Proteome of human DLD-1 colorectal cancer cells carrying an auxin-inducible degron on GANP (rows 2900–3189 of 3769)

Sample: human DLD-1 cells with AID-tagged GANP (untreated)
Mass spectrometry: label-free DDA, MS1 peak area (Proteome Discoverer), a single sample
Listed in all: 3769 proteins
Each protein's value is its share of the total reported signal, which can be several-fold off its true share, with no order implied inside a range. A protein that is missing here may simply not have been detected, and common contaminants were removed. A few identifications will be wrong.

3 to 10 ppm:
AATF (Protein AATF); ABCC1 (Multidrug resistance-associated protein 1); ABHD12 (Lysophosphatidylserine lipase ABHD12); ABI2 (Abl interactor 2); ACSF2 (Medium-chain acyl-CoA ligase ACSF2, mitochondrial); ACSF3 (Malonate--CoA ligase ACSF3, mitochondrial); ACSL1 (Long-chain-fatty-acid--CoA ligase 1); ACTR10 (Actin-related protein 10); ADAM15 (Disintegrin and metalloproteinase domain-containing protein 15); AFDN (Afadin); AFG2A (ATPase family gene 2 protein homolog A); AGPAT1 (1-acyl-sn-glycerol-3-phosphate acyltransferase alpha); AGTRAP (Type-1 angiotensin II receptor-associated protein); AMDHD2 (N-acetylglucosamine-6-phosphate deacetylase); AMFR (E3 ubiquitin-protein ligase AMFR); AMPD2 (AMP deaminase 2); ANAPC1 (Anaphase-promoting complex subunit 1); ANAPC4 (Anaphase-promoting complex subunit 4); ANK3 (Ankyrin-3); ANKRD17 (Ankyrin repeat domain-containing protein 17); AP3S1 (AP-3 complex subunit sigma-1); APLP2 (Amyloid beta precursor like protein 2); APOOL (MICOS complex subunit MIC27); ARMCX3 (Armadillo repeat-containing X-linked protein 3); ASL (Argininosuccinate lyase); ATG16L1 (Autophagy-related protein 16-1).
ATP6V1D (V-type proton ATPase subunit D); BCL10 (B-cell lymphoma/leukemia 10); BCL2L13 (Bcl-2-like protein 13); BLOC1S2 (Biogenesis of lysosome-related organelles complex 1 subunit 2); BRD2 (Bromodomain-containing protein 2); C19orf25 (UPF0449 protein C19orf25); C1orf122 (Uncharacterized protein C1orf122); CADM4 (Cell adhesion molecule 4); CCDC43 (Coiled-coil domain-containing protein 43); CCNH (Cyclin-H); CDC27 (Cell division cycle protein 27 homolog); CDC40 (Pre-mRNA-processing factor 17); CDC42BPG (Serine/threonine-protein kinase MRCK gamma); CDCA3 (Cell division cycle-associated protein 3); CDH3 (Cadherin-3); CENPH (Centromere protein H); CHAF1A (Chromatin assembly factor 1 subunit A); CHMP2B (Charged multivesicular body protein 2b); CHMP6 (Charged multivesicular body protein 6); CHURC1 (Protein Churchill); CLASP1 (CLIP-associating protein 1); CNOT10 (CCR4-NOT transcription complex subunit 10); COA6 (Cytochrome c oxidase assembly factor 6 homolog); COG2 (Conserved oligomeric Golgi complex subunit 2); COG3 (Conserved oligomeric Golgi complex subunit 3); COX11 (Cytochrome c oxidase assembly protein COX11, mitochondrial).
CRELD1 (Protein disulfide isomerase CRELD1); CTCF (Transcriptional repressor CTCF); CTDP1 (RNA polymerase II subunit A C-terminal domain phosphatase); CTNNBIP1 (Beta-catenin-interacting protein 1); CYCS (Cytochrome c); DCAF1 (DDB1- and CUL4-associated factor 1); DCAF16 (DDB1- and CUL4-associated factor 16); DCAKD (Dephospho-CoA kinase domain-containing protein); DDI2 (Protein DDI1 homolog 2); DDX10 (Probable ATP-dependent RNA helicase DDX10); DDX41 (Probable ATP-dependent RNA helicase DDX41); DHPS (Deoxyhypusine synthase); DHX30 (ATP-dependent RNA helicase DHX30); DICER1 (Endoribonuclease Dicer); DLG3 (Disks large homolog 3); DNAAF5 (Dynein axonemal assembly factor 5); DNAJB12 (DnaJ homolog subfamily B member 12); DPH2 (2-(3-amino-3-carboxypropyl)histidine synthase subunit 2); DPP9 (Dipeptidyl peptidase 9); DR1 (Protein Dr1); DUS3L (tRNA-dihydrouridine(47) synthase [NAD(P)(+)]-like); DVL2 (Segment polarity protein dishevelled homolog DVL-2); EARS2 (Nondiscriminating glutamyl-tRNA synthetase EARS2, mitochondrial); ECI2 (Enoyl-CoA delta isomerase 2); EHMT1 (Histone-lysine N-methyltransferase EHMT1); EIF4E2 (Eukaryotic translation initiation factor 4E type 2).
EIF4G3 (Eukaryotic translation initiation factor 4 gamma 3); ELF1 (ETS-related transcription factor Elf-1); ELP3 (Elongator complex protein 3); ENO2 (Gamma-enolase); ENPP4 (Bis(5'-adenosyl)-triphosphatase ENPP4); EPS15 (Epidermal growth factor receptor substrate 15); EPS8 (Epidermal growth factor receptor kinase substrate 8); ERAP2 (Endoplasmic reticulum aminopeptidase 2); EXOC1 (Exocyst complex component 1); EXOC6B (Exocyst complex component 6B); EXOSC8 (Exosome complex component RRP43); FNBP1L (Formin-binding protein 1-like); FRG1 (Protein FRG1); GABPA (GA-binding protein alpha chain); GDF15 (Growth/differentiation factor 15); GEMIN2 (Gem-associated protein 2); GINS2 (DNA replication complex GINS protein PSF2); GNG10 (Guanine nucleotide-binding protein G(I)/G(S)/G(O) subunit gamma-10); GNL2 (Nucleolar GTP-binding protein 2); GOLGA4 (Golgin subfamily A member 4); GOLT1B (Vesicle transport protein GOT1B); GSK3B (Glycogen synthase kinase-3 beta); GTF3C2 (General transcription factor 3C polypeptide 2); GXYLT1 (Glucoside xylosyltransferase 1); HDGFL2 (Hepatoma-derived growth factor-related protein 2); HDHD2 (Haloacid dehalogenase-like hydrolase domain-containing protein 2).
HEATR3 (HEAT repeat-containing protein 3); HIGD2A (HIG1 domain family member 2A, mitochondrial); HIP1 (Huntingtin-interacting protein 1); HOOK2 (Protein Hook homolog 2); HS1BP3 (HCLS1-binding protein 3); HTT (Huntingtin); IAH1 (Isoamyl acetate-hydrolyzing esterase 1 homolog); IFIT5 (Interferon-induced protein with tetratricopeptide repeats 5); IFT27 (Intraflagellar transport protein 27 homolog); INTS1 (Integrator complex subunit 1); INTS14 (Integrator complex subunit 14); INTS5 (Integrator complex subunit 5); IRF2BP2 (Interferon regulatory factor 2-binding protein 2); ITPRID2 (Protein ITPRID2); KDM2A (Lysine-specific demethylase 2A); KDSR (3-ketodihydrosphingosine reductase); KIAA1217 (Sickle tail protein homolog); KIF2A (Kinesin-like protein KIF2A); KLC4 (Kinesin light chain 4); KLF5 (Krueppel-like factor 5); KTI12 (Protein KTI12 homolog); LANCL2 (LanC-like protein 2); LGALSL (Galectin-related protein); LIMCH1 (LIM and calponin homology domains-containing protein 1); LMF2 (Lipase maturation factor 2); LPCAT2 (Lysophosphatidylcholine acyltransferase 2).
LRRC42 (Leucine-rich repeat-containing protein 42); LRWD1 (Leucine-rich repeat and WD repeat-containing protein 1); MACF1 (Microtubule-actin cross-linking factor 1, isoforms 1/2/3/4/5); MAGED2 (Melanoma-associated antigen D2); MAP1S (Microtubule-associated protein 1S); MAP2K4 (Dual specificity mitogen-activated protein kinase kinase 4); MARCHF5 (E3 ubiquitin-protein ligase MARCHF5); MB21D2 (Nucleotidyltransferase MB21D2); MBD2 (Methyl-CpG-binding domain protein 2); MCRIP1 (Mapk-regulated corepressor-interacting protein 1); MED1 (Mediator of RNA polymerase II transcription subunit 1); MED17 (Mediator of RNA polymerase II transcription subunit 17); MED23 (Mediator of RNA polymerase II transcription subunit 23); MED24 (Mediator of RNA polymerase II transcription subunit 24); MED4 (Mediator of RNA polymerase II transcription subunit 4); MEN1 (Menin); MET (Hepatocyte growth factor receptor); MKLN1 (Muskelin); MLH1 (DNA mismatch repair protein Mlh1); MMTAG2 (Multiple myeloma tumor-associated protein 2); MOB4 (MOB-like protein phocein); MPG (DNA-3-methyladenine glycosylase); MRM1 (rRNA methyltransferase 1, mitochondrial); MRPL23 (Large ribosomal subunit protein uL23m); MRPL24 (Large ribosomal subunit protein uL24m); MRPL48 (Large ribosomal subunit protein mL48).
MRPL55 (Large ribosomal subunit protein mL55); MRPS24 (Small ribosomal subunit protein uS3m); MRPS25 (Small ribosomal subunit protein mS25); MSMO1 (Methylsterol monooxygenase 1); MSTO1 (Protein misato homolog 1); MT-CO1 (Cytochrome c oxidase subunit 1); MTARC1 (Mitochondrial amidoxime-reducing component 1); NABP2 (SOSS complex subunit B1); NACC1 (Nucleus accumbens-associated protein 1); NCBP3 (Nuclear cap-binding protein subunit 3); NDUFB4 (NADH dehydrogenase [ubiquinone] 1 beta subcomplex subunit 4); NELFCD (Negative elongation factor C/D); NOL7 (U3 small nucleolar RNA-associated protein NOL7); NSMCE3 (Non-structural maintenance of chromosomes element 3 homolog); NUP54 (Nucleoporin p54); NUP85 (Nuclear pore complex protein Nup85); NVL (Nuclear valosin-containing protein-like); ORC2 (Origin recognition complex subunit 2); OXA1L (Mitochondrial inner membrane protein OXA1L); P3H1 (Prolyl 3-hydroxylase 1); PARP4 (Protein mono-ADP-ribosyltransferase PARP4); PDCD2L (Programmed cell death protein 2-like); PDF (Peptide deformylase, mitochondrial); PEPD (Xaa-Pro dipeptidase); PEX11B (Peroxisomal membrane protein 11B); PEX13 (Peroxisomal membrane protein PEX13).
PHPT1 (14 kDa phosphohistidine phosphatase); PINX1 (PIN2/TERF1-interacting telomerase inhibitor 1); PIP4K2A (Phosphatidylinositol 5-phosphate 4-kinase type-2 alpha); PLSCR3 (Phospholipid scramblase 3); POGLUT1 (Protein O-glucosyltransferase 1); POLA1 (DNA polymerase alpha catalytic subunit); POP1 (Ribonucleases P/MRP protein subunit POP1); PPIL2 (RING-type E3 ubiquitin-protein ligase PPIL2); PPP1R11 (E3 ubiquitin-protein ligase PPP1R11); PPP2R5D (Serine/threonine-protein phosphatase 2A 56 kDa regulatory subunit delta isoform); PREPL (Prolyl endopeptidase-like); PRRC2A (Protein PRRC2A); PRXL2A (Peroxiredoxin-like 2A); PSME3IP1 (PSME3-interacting protein); PSMG4 (Proteasome assembly chaperone 4); PTER (N-acetyltaurine hydrolase); PUM3 (Pumilio homolog 3); PUS1 (Pseudouridylate synthase 1 homolog); PYGL (Glycogen phosphorylase, liver form); QNG1 (Queuosine 5'-phosphate N-glycosylase/hydrolase); RABAC1 (Prenylated Rab acceptor protein 1); RABEP2 (Rab GTPase-binding effector protein 2); RABGAP1 (Rab GTPase-activating protein 1); RABGGTA (Geranylgeranyl transferase type-2 subunit alpha); RACGAP1 (Rac GTPase-activating protein 1); RDH10 (Retinol dehydrogenase 10).
RETSAT (All-trans-retinol 13,14-reductase); REXO4 (RNA exonuclease 4); RNF7 (RING-box protein 2); ROMO1 (Reactive oxygen species modulator 1); RPP25L (Ribonuclease P protein subunit p25-like protein); RSL24D1 (Probable ribosome biogenesis protein RLP24); RUFY1 (RUN and FYVE domain-containing protein 1); RWDD4 (RWD domain-containing protein 4); SAAL1 (Protein SAAL1); SDAD1 (Protein SDA1 homolog); SDSL (Serine dehydratase-like); SHROOM3 (Protein Shroom3); SIPA1L1 (Signal-induced proliferation-associated 1-like protein 1); SIRT1 (NAD-dependent protein deacetylase sirtuin-1); SIRT6 (NAD-dependent protein deacylase sirtuin-6); SLBP (Histone RNA hairpin-binding protein); SLC35B2 (Adenosine 3'-phospho 5'-phosphosulfate transporter 1); SLC35F6 (Solute carrier family 35 member F6); SLC4A1AP (Kanadaptin); SLC7A6 (Y+L amino acid transporter 2); SLK (STE20-like serine/threonine-protein kinase); SMARCA4 (SWI/SNF-related matrix-associated actin-dependent regulator of chromatin subfamily A member 4); SMARCB1 (SWI/SNF-related matrix-associated actin-dependent regulator of chromatin subfamily B member 1); SPC24 (Kinetochore protein Spc24); SRA1 (Steroid receptor RNA activator 1); SRPK2 (SRSF protein kinase 2).
SSU72 (RNA polymerase II subunit A C-terminal domain phosphatase SSU72); STAT2 (Signal transducer and activator of transcription 2); STAT6 (Signal transducer and activator of transcription 6); STRN (Striatin); STX3 (Syntaxin-3); STX5 (Syntaxin-5); SUGP1 (SURP and G-patch domain-containing protein 1); SUPV3L1 (ATP-dependent RNA helicase SUPV3L1, mitochondrial); SYVN1 (E3 ubiquitin-protein ligase synoviolin); TAF6 (Transcription initiation factor TFIID subunit 6); TAMM41 (Phosphatidate cytidylyltransferase, mitochondrial); TBC1D2 (TBC1 domain family member 2A); TBC1D9B (TBC1 domain family member 9B); TBX3 (T-box transcription factor TBX3); TCAF1 (TRPM8 channel-associated factor 1); TDP2 (Tyrosyl-DNA phosphodiesterase 2); TFB2M (Dimethyladenosine transferase 2, mitochondrial); TM9SF1 (Transmembrane 9 superfamily member 1); TMED5 (Transmembrane emp24 domain-containing protein 5); TMEM209 (Transmembrane protein 209); TNFRSF10B (Tumor necrosis factor receptor superfamily member 10B); TP53 (Cellular tumor antigen p53); TPRKB (EKC/KEOPS complex subunit TPRKB); TRIM26 (Tripartite motif-containing protein 26); TRIP10 (Cdc42-interacting protein 4); TRIP12 (E3 ubiquitin-protein ligase TRIP12).
TSC22D1 (TSC22 domain family protein 1); TUBGCP2 (Gamma-tubulin complex component 2); UACA (Uveal autoantigen with coiled-coil domains and ankyrin repeats); UBA52 (Ubiquitin-ribosomal protein eL40 fusion protein); UBE2A (Ubiquitin-conjugating enzyme E2 A); UBE4B (Ubiquitin conjugation factor E4 B); UBFD1 (Ubiquitin domain-containing protein UBFD1); UBR7 (Putative E3 ubiquitin-protein ligase UBR7); UFM1 (Ubiquitin-fold modifier 1); URI1 (Unconventional prefoldin RPB5 interactor 1); USF2 (Upstream stimulatory factor 2); USP13 (Ubiquitin carboxyl-terminal hydrolase 13); USP8 (Ubiquitin carboxyl-terminal hydrolase 8); VILL (Villin-like protein); VPS13C (Intermembrane lipid transfer protein VPS13C); VPS18 (Vacuolar protein sorting-associated protein 18 homolog); VPS33A (Vacuolar protein sorting-associated protein 33A); VPS51 (Vacuolar protein sorting-associated protein 51 homolog); VTI1A (Vesicle transport through interaction with t-SNAREs homolog 1A); WBP4 (WW domain-binding protein 4); WDR33 (pre-mRNA 3' end processing protein WDR33); WDR48 (WD repeat-containing protein 48); WDR6 (tRNA (34-2'-O)-methyltransferase regulator WDR6); YME1L1 (ATP-dependent zinc metalloprotease YME1L1); YRDC (Threonylcarbamoyl-AMP synthase); YTHDF1 (YTH domain-containing family protein 1).
ZC3H13 (Zinc finger CCCH domain-containing protein 13); ZMYM2 (Zinc finger MYM-type protein 2); ZNF428 (Zinc finger protein 428); ZNF598 (E3 ubiquitin-protein ligase ZNF598).